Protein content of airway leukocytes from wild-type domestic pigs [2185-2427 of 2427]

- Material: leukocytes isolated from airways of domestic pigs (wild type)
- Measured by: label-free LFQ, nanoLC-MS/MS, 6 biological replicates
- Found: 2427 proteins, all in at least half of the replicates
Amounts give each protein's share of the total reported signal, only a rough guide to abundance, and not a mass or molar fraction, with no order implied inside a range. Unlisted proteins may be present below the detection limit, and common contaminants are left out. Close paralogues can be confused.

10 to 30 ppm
- cytosolic acyl coenzyme A thioester hydrolase isoform X1 (ACOT7) [XP_003127573.6]
- N(4)-(Beta-N-acetylglucosaminyl)-L-asparaginase (AGA) [XP_001927367.2]
- actin-related protein 2/3 complex subunit 5-like protein (ARPC5L) [NP_001172063.1]
- BH3-interacting domain death agonist (BID) [Q4JHS0]
- cell adhesion molecule 2 isoform X5 (CADM2) [XP_020927021.1]
- Cofilin-2 (CFL2) [Q5G6V9]
- chloride intracellular channel protein 2 isoform X1 (CLIC2) [XP_020935129.1]
- cytochrome c oxidase subunit VIa polypeptide 1 (COX6A1) [NP_001177150.1]
- cytochrome P450 4B1 (CYP4B1) [XP_003128065.2]
- DDB1- and CUL4-associated factor 8 isoform X1 (DCAF8) [XP_020944209.1]
- echinoderm microtubule-associated protein-like 2 isoform X4 (EML2) [XP_020950232.1]
- ephrin type-B receptor 2 isoform X4 (EPHB2) [XP_020951160.1]
- exocyst complex component 1 isoform X10 (EXOC1) [XP_005666764.1]
- protein FRG1 (FRG1) [XP_003134241.1]
- Golgi-associated PDZ and coiled-coil motif-containing protein isoform X2 (GOPC) [XP_003121289.1]
- phosphatidylinositol-glycan-specific phospholipase D isoform X2 (GPLD1) [XP_013832925.2]
- grpE protein homolog 1, mitochondrial (GRPEL1) [XP_003356895.2]
- glycogen synthase kinase-3 beta isoform X4 (GSK3B) [XP_020923846.1]
- very-long-chain (3R)-3-hydroxyacyl-CoA dehydratase 3 (HACD3) [XP_003121777.2]
- porphobilinogen deaminase isoform X2 (HMBS) [XP_020957807.1]
- magnesium transporter protein 1 (MAGT1) [XP_003135253.4]
- methylcrotonoyl-CoA carboxylase beta chain, mitochondrial (MCCC2) [XP_005672588.2]
- N-alpha-acetyltransferase 15, NatA auxiliary subunit isoform X1 (NAA15) [XP_003129234.3]
- protein O-GlcNAcase isoform X1 (OGA) [XP_003483596.1]
- bifunctional 3-phosphoadenosine 5-phosphosulfate synthase 2 isoform X3 (PAPSS2) [XP_020928764.1]
- 2,5-phosphodiesterase 12 (PDE12) [XP_001926497.2]
- phosphomannomutase 2 isoform X1 (PMM2) [XP_020942313.1]
- peptidyl-prolyl cis-trans isomerase G (PPIG) [XP_020931930.1]
- protein phosphatase 1 regulatory subunit 3D (PPP1R3D) [XP_003134554.1]
- prostaglandin F2 receptor negative regulator (PTGFRN) [XP_013852691.2]
- prostaglandin G/H synthase 1 (PTGS1) [XP_001926164.2]
- ras-related protein Rab-8B (RAB8B) [XP_001929064.4]
- replication factor C subunit 4 isoform X1 (RFC4) [XP_020925677.1]
- pulmonary surfactant-associated protein B isoform X1 (SFTPB) [XP_005662467.1]
- signal recognition particle 54 kDa protein (SRP54) [XP_005656359.1]
- telomeric repeat-binding factor 2 (TERF2) [XP_003126956.2]
- WD repeat-containing protein 18 isoform X1 (WDR18) [XP_005661424.2]
- Sjoegren syndrome/scleroderma autoantigen 1 (ZNRD2) [XP_020938511.1]

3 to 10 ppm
- long-chain-fatty-acid--CoA ligase 5 (ACSL5) [NP_001182250.1]
- beta-centractin (ACTR1B) [XP_020942919.1]
- Acylphosphatase-1 (ACYP1) [P24540]
- AFG3-like protein 2 (AFG3L2) [XP_020951683.1]
- acylglycerol kinase, mitochondrial isoform X1 (AGK) [XP_020934112.1]
- DCC-interacting protein 13-beta isoform X1 (APPL2) [XP_013853444.1]
- E3 ubiquitin-protein ligase ARIH1 isoform X1 (ARIH1) [XP_020954760.1]
- PRA1 family protein 3 (ARL6IP5) [Q56P28]
- arf-GAP with SH3 domain, ANK repeat and PH domain-containing protein 1 isoform X14 (ASAP1) [XP_020944578.1]
- Plasma membrane calcium-transporting ATPase 1 (ATP2B1) [P23220]
- ataxin-10 isoform X3 (ATXN10) [XP_020947045.1]
- Large proline-rich protein BAG6 (BAG6) [A5D9M6]
- tyrosine-protein kinase BAZ1B (BAZ1B) [XP_020941974.1]
- BRCA2 and CDKN1A-interacting protein (BCCIP) [XP_001926118.2]
- B-cell CLL/lymphoma 7 protein family member C isoform X2 (BCL7C) [XP_003124531.1]
- biglycan isoform X2 (BGN) [XP_003135523.1]
- normal mucosa of esophagus-specific gene 1 protein (C1H15orf48) [XP_003353424.1]
- ester hydrolase C11orf54 homolog isoform X1 (C9H11orf54) [XP_020957682.1]
- Calcitonin gene-related peptide type 1 receptor (CALCRL) [Q8WN93]
- coiled-coil domain-containing protein 124 (CCDC124) [XP_005654962.1]
- coiled-coil domain-containing protein 93 isoform X2 (CCDC93) [XP_001927308.2]
- cytidine deaminase (CDA) [NP_001231314.1]
- cdc42 effector protein 2 (CDC42EP2) [XP_013849560.1]
- CDKN2A-interacting protein isoform X1 (CDKN2AIP) [XP_003133380.3]
- cingulin-like protein 1 isoform X2 (CGNL1) [XP_020950335.1]
- chromatin target of PRMT1 protein isoform X5 (CHTOP) [XP_020944195.1]
- cytoskeleton-associated protein 5 isoform X4 (CKAP5) [XP_020940895.1]
- cellular nucleic acid-binding protein isoform X6 (CNBP) [XP_020925087.1]
- Calponin-1 (CNN1) [Q08092]
- CCR4-NOT transcription complex subunit 1 isoform X11 (CNOT1) [XP_020949623.1]
- collagen alpha-1(XII) chain isoform X2 (COL12A1) [XP_013848274.2]
- collectin-12 isoform X2 (COLEC12) [XP_020951815.1]
- COMM domain-containing protein 3 (COMMD3) [XP_005668216.1]
- COMM domain-containing protein 8 isoform X3 (COMMD8) [XP_003129004.1]
- oxygen-dependent coproporphyrinogen-III oxidase, mitochondrial (CPOX) [NP_001230773.1]
- cleavage and polyadenylation specificity factor subunit 1 (CPSF1) [XP_020946067.1]
- casein kinase II subunit alpha isoform X2 (CSNK2A2) [XP_020949609.1]
- cysteine and glycine-rich protein 2 isoform X2 (CSRP2) [XP_020948473.1]
- cullin-3 isoform X3 (CUL3) [XP_020931397.1]
- cullin-4B isoform X4 (CUL4B) [XP_020936463.1]
- cullin-5 isoform X3 (CUL5) [XP_005667356.1]
- Interleukin-8 (CXCL8) [P26894]
- Dynactin subunit 3 (DCTN3) [F1SEC0]
- protein FAM45A isoform X3 (DENND10) [XP_020929102.1]
- dnaJ homolog subfamily C member 7 (DNAJC7) [XP_003131457.2]
- dnaJ homolog subfamily C member 9 (DNAJC9) [XP_003483546.1]
- Dolichol-phosphate mannosyltransferase subunit 1 (DPM1) [A5GFZ5]
- probable D-tyrosyl-tRNA(Tyr) deacylase 2 isoform X2 (DTD2) [XP_003128571.2]
- thymidylate kinase isoform X3 (DTYMK) [XP_020932074.1]
- ethylmalonyl-CoA decarboxylase isoform X1 (ECHDC1) [XP_020944217.1]
- enoyl-CoA hydratase domain-containing protein 2, mitochondrial isoform X7 (ECHDC2) [XP_020952282.1]
- enhancer of mRNA-decapping protein 4 (EDC4) [XP_003126974.2]
- engulfment and cell motility protein 2 isoform X1 (ELMO2) [XP_020933965.1]
- protein 4.1 isoform X1 (EPB41) [XP_020951347.1]
- epidermal growth factor receptor kinase substrate 8 isoform X4 (EPS8) [XP_020947963.1]
- exosome complex component RRP43 (EXOSC8) [XP_020920923.1]
- Fructose-1,6-bisphosphatase 1 (FBP1) [P00636]
- fibroblast growth factor 2 (FGF2) [XP_020956205.1]
- Flavin-containing monooxygenase 1 (FMO1) [P16549]
- UDP-glucose 4-epimerase (GALE) [XP_020951188.1]
- galactose-1-phosphate uridylyltransferase isoform X1 (GALT) [XP_003357765.1]
- transcriptional repressor p66-alpha isoform X3 (GATAD2A) [XP_020939086.1]
- glutaredoxin-related protein 5, mitochondrial (GLRX5) [XP_001929028.1]
- guanine nucleotide-binding protein-like 1 (GNL1) [NP_001121950.1]
- gephyrin isoform X20 (GPHN) [XP_020953682.1]
- GRIP1-associated protein 1 isoform X4 (GRIPAP1) [XP_020936325.1]
- G protein-coupled receptor kinase 6 isoform X2 (GRK6) [XP_020940033.1]
- transcription initiation factor IIB (GTF2B) [XP_001929441.3]
- HBS1-like protein isoform X2 (HBS1L) [XP_020943259.1]
- haloacid dehalogenase-like hydrolase domain-containing protein 2 isoform X2 (HDHD2) [XP_020948431.1]
- 3-hydroxyisobutyryl-CoA hydrolase, mitochondrial isoform X1 (HIBCH) [XP_020931922.1]
- heme oxygenase 2 isoform X2 (HMOX2) [XP_013851127.1]
- Hippocalcin-like protein 1 (HPCAL1) [Q06AT0]
- 17-beta-hydroxysteroid dehydrogenase 14 (HSD17B14) [XP_020950364.1]
- heat shock 70 kDa protein 13 (HSPA13) [XP_001924955.1]
- interferon-induced protein with tetratricopeptide repeats 3 isoform X1 (IFIT3) [XP_020927588.1]
- inositol monophosphatase 2 (IMPA2) [XP_020951703.1]
- Interferon regulatory factor 3 (IRF3) [Q764M6]
- voltage-gated potassium channel subunit beta-2 isoform X4 (KCNAB2) [XP_020950904.1]
- AP2-associated protein kinase 1 (LOC100512341) [XP_020943070.1]
- leukocyte-associated immunoglobulin-like receptor 1 isoform X4 (LOC100515837) [XP_005664892.1]
- C-C motif chemokine 23 (LOC100516039) [XP_003131760.1]
- caspase-15 (LOC641352) [NP_001032224.1]
- leucine-rich repeat-containing protein 57 (LRRC57) [NP_001231740.1]
- ADP-ribose glycohydrolase MACROD1 (MACROD1) [NP_001191699.1]
- dual specificity mitogen-activated protein kinase kinase 3 isoform X6 (MAP2K3) [XP_020923719.1]
- MAP7 domain-containing protein 1 isoform X6 (MAP7D1) [XP_013854609.1]
- MAP kinase-activated protein kinase 3 isoform X1 (MAPKAPK3) [XP_005669602.1]
- MARCKS-related protein (MARCKSL1) [XP_003356329.2]
- mapk-regulated corepressor-interacting protein 1 isoform X2 (MCRIP1) [XP_020922126.1]
- methionine aminopeptidase 1 (METAP1) [XP_003129361.1]
- mitochondrial fission factor (MFF) [NP_001231055.1]
- F-actin-methionine sulfoxide oxidase MICAL1 isoform X4 (MICAL1) [XP_013848205.2]
- Matrix metalloproteinase-14 (MMP14) [Q9XT90]
- MMS19 nucleotide excision repair protein homolog (MMS19) [XP_013845921.1]
- protein MON2 homolog isoform X4 (MON2) [XP_020947585.1]
- mannose-6-phosphate isomerase (MPI) [NP_001240850.1]
- double-strand break repair protein MRE11 (MRE11) [XP_003129836.2]
- Metaxin-2 (MTX2) [Q2L969]
- nicalin isoform X6 (NCLN) [XP_005654770.1]
- NADH dehydrogenase [ubiquinone] 1 beta subcomplex subunit 4 (NDUFB4) [XP_003361930.1]
- serine/threonine-protein kinase Nek7 isoform X2 (NEK7) [XP_020920147.1]
- NIF3-like protein 1 isoform X2 (NIF3L1) [XP_020930610.1]
- NPC intracellular cholesterol transporter 1 (NPC1) [P56941]
- cytosolic Fe-S cluster assembly factor NUBP2 (NUBP2) [NP_001231730.1]
- nuclear fragile X mental retardation-interacting protein 2 (NUFIP2) [XP_020923167.1]
- nuclear pore complex protein Nup160 (NUP160) [XP_020940711.1]
- nuclear pore complex protein Nup205 isoform X3 (NUP205) [XP_020934889.1]
- nucleoporin Nup43 isoform X2 (NUP43) [XP_013847949.1]
- nuclear pore complex protein Nup85 isoform X2 (NUP85) [XP_020922313.1]
- nucleoredoxin (NXN) [XP_020923187.1]
- oxysterol-binding protein-related protein 9 isoform X6 (OSBPL9) [XP_020952321.1]
- synaptonemal complex protein SC65 (P3H4) [XP_003131464.1]
- pterin-4-alpha-carbinolamine dehydratase 2 (PCBD2) [XP_020940437.1]
- Propionyl-CoA carboxylase alpha chain, mitochondrial (PCCA) [P0DTA4]
- PDZ and LIM domain protein 4 isoform X2 (PDLIM4) [XP_003354321.1]
- pyruvate dehyrogenase phosphatase catalytic subunit 1 isoform X4 (PDP1) [XP_005663027.1]
- pyruvate dehydrogenase phosphatase regulatory subunit, mitochondrial isoform X1 (PDPR) [XP_020949447.1]
- peflin isoform X2 (PEF1) [XP_003127816.2]
- proline-, glutamic acid- and leucine-rich protein 1 (PELP1) [XP_020923449.1]
- phosphoribosylformylglycinamidine synthase (PFAS) [XP_003358324.3]
- phosphatidylinositol 3-kinase regulatory subunit alpha isoform X1 (PIK3R1) [XP_020932507.1]
- cytosolic phospholipase A2 (PLA2G4A) [XP_020919488.1]
- 1-phosphatidylinositol 4,5-bisphosphate phosphodiesterase gamma-1 isoform X4 (PLCG1) [XP_020934052.1]
- phospholipase D3 isoform X1 (PLD3) [XP_020949047.1]
- procollagen-lysine,2-oxoglutarate 5-dioxygenase 2 isoform X3 (PLOD2) [XP_020925247.1]
- plexin domain-containing protein 2 (PLXDC2) [XP_020920622.1]
- mitochondrial-processing peptidase subunit beta (PMPCB) [XP_003130289.1]
- bifunctional polynucleotide phosphatase/kinase isoform X3 (PNKP) [XP_005664806.3]
- DNA-directed RNA polymerase II subunit RPB3 (POLR2C) [XP_003355849.1]
- DNA-directed RNA polymerase II subunit RPB9 (POLR2I) [P60899]
- DNA-directed RNA polymerases I, II, and III subunit RPABC5 (POLR2L) [XP_003122432.1]
- 5'-AMP-activated protein kinase subunit gamma-1 (PRKAG1) [Q09138]
- cAMP-dependent protein kinase type II-beta regulatory subunit (PRKAR2B) [XP_020958258.1]
- protein tyrosine phosphatase type IVA 2 isoform X1 (PTP4A2) [XP_020949049.1]
- tyrosine-protein phosphatase non-receptor type 23 isoform X4 (PTPN23) [XP_020924389.1]
- pyrroline-5-carboxylate reductase 2 isoform X1 (PYCR2) [XP_003130590.1]
- glutamine-rich protein 1 (QRICH1) [XP_020926309.1]
- retinoblastoma-binding protein 5 isoform X1 (RBBP5) [XP_003482703.1]
- ribokinase isoform X2 (RBKS) [XP_020941461.1]
- putative RNA-binding protein 15 (RBM15) [XP_005663634.1]
- receptor-interacting serine/threonine-protein kinase 1 isoform X1 (RIPK1) [XP_005665594.1]
- ribonuclease H2 subunit A isoform X2 (RNASEH2A) [XP_020935098.1]
- E3 ubiquitin-protein ligase BRE1A (RNF20) [XP_001926629.2]
- protein XRP2 (RP2) [XP_003360330.1]
- Large ribosomal subunit protein eL29 (RPL29) [Q95281]
- ras-related GTP-binding protein A (RRAGA) [XP_005660144.1]
- RNA 3-terminal phosphate cyclase (RTCA) [NP_001230399.1]
- protein S100-A16 isoform X1 (S100A16) [XP_020944224.1]
- protein S100-A2 (S100A2) [XP_001929591.1]
- Small COPII coat GTPase SAR1B (SAR1B) [Q5PYH3]
- sterile alpha and TIR motif-containing protein 1 (SARM1) [XP_003360105.2]
- secretory carrier-associated membrane protein 3 (SCAMP3) [NP_001172098.1]
- selenoprotein O (SELENOO) [NP_001188360.1]
- sphingosine-1-phosphate lyase 1 isoform X4 (SGPL1) [XP_020929584.1]
- N-sulphoglucosamine sulphohydrolase (SGSH) [XP_003482989.3]
- NAD-dependent protein deacetylase sirtuin-2 isoform X1 (SIRT2) [XP_020948844.1]
- helicase SKI2W (SKIC2) [NP_001095287.1]
- SLA class II histocompatibility antigen, DQ haplotype C beta chain (SLA-DQB1) [P15982]
- monocarboxylate transporter 1 isoform X1 (SLC16A1) [XP_020944110.1]
- mitochondrial carnitine/acylcarnitine carrier protein (SLC25A20) [XP_003483226.1]
- band 3 anion transport protein isoform X2 (SLC4A1) [XP_020922529.1]
- SWI/SNF complex subunit SMARCC1 (SMARCC1) [XP_020924390.1]
- vacuolar-sorting protein SNF8 (SNF8) [XP_003358131.1]
- splicing regulatory glutamine/lysine-rich protein 1 isoform X4 (SREK1) [XP_020932689.1]
- serine/threonine-protein kinase 24 isoform X2 (STK24) [XP_013836086.1]
- transcription elongation factor SPT6 (SUPT6H) [XP_020923139.1]
- sushi domain-containing protein 2 isoform X2 (SUSD2) [XP_003359219.2]
- symplekin isoform X1 (SYMPK) [XP_005664665.2]
- nesprin-3 (SYNE3) [XP_003128757.3]
- synaptopodin (SYNPO) [XP_020940689.1]
- transforming acidic coiled-coil-containing protein 1 isoform X11 (TACC1) [XP_020931347.1]
- THO complex subunit 7 homolog isoform X3 (THOC7) [XP_020924844.1]
- transmembrane 9 superfamily member 4 isoform X1 (TM9SF4) [XP_005672882.2]
- transmembrane emp24 domain-containing protein 2 (TMED2) [XP_003359136.2]
- mitochondrial import receptor subunit TOM22 homolog (TOMM22) [XP_003126064.4]
- mitochondrial import receptor subunit TOM40 homolog (TOMM40) [NP_001302677.1]
- tumor protein D52 (TPD52) [NP_001231316.1]
- thiamin pyrophosphokinase 1 isoform X9 (TPK1) [XP_020919257.1]
- trafficking protein particle complex subunit 2-like protein isoform X2 (TRAPPC2L) [XP_003126850.1]
- cdc42-interacting protein 4 isoform X2 (TRIP10) [XP_003123174.3]
- tumor susceptibility gene 101 protein (TSG101) [XP_020938923.1]
- gamma-tubulin complex component 2 (TUBGCP2) [XP_020929590.1]
- UDP-N-acetylhexosamine pyrophosphorylase-like protein 1 (UAP1L1) [XP_020936714.1]
- ubiquitin-like modifier-activating enzyme 6 isoform X2 (UBA6) [XP_013834206.2]
- ubiquitin-conjugating enzyme E2 G1 (UBE2G1) [XP_020923359.1]
- UBX domain-containing protein 7 (UBXN7) [XP_020925820.1]
- protein unc-45 homolog A isoform X2 (UNC45A) [XP_005653559.1]
- ubiquitin carboxyl-terminal hydrolase 8 isoform X3 (USP8) [XP_020951316.1]
- vesicle-associated membrane protein 5 (VAMP5) [XP_005655269.1]
- vascular non-inflammatory molecule 2 (VNN2) [XP_001925409.2]
- Down syndrome critical region protein 3 isoform X2 (VPS26C) [XP_005670390.1]
- serine/threonine-protein kinase VRK1 isoform X3 (VRK1) [XP_020953788.1]
- WASH complex subunit 3 isoform X2 (WASHC3) [XP_020948337.1]
- WASH complex subunit 4 (WASHC4) [XP_020948284.1]
- serine/threonine-protein kinase WNK1 (WNK1) [XP_013853338.2]
- DNA repair protein XRCC4 isoform X5 (XRCC4) [XP_013850420.1]
- X-ray repair cross-complementing protein 6 isoform X2 (XRCC6) [XP_020946601.1]
- YTH domain-containing protein 1 isoform X4 (YTHDC1) [XP_020957061.1]
- zinc finger CCHC domain-containing protein 8 isoform X2 (ZCCHC8) [XP_020927669.1]
- Zinc finger Ran-binding domain-containing protein 2 (ZRANB2) [Q19QU3]

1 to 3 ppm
- phosphatidylinositol 4,5-bisphosphate 3-kinase catalytic subunit delta isoform isoform X2 (PIK3CD) [XP_020950951.1]
- tRNA pseudouridine synthase A, mitochondrial isoform X2 (PUS1) [XP_005670582.1]
- tensin-2 (TNS2) [XP_020947354.1]
- uveal autoantigen with coiled-coil domains and ankyrin repeats isoform X6 (UACA) [XP_020956473.1]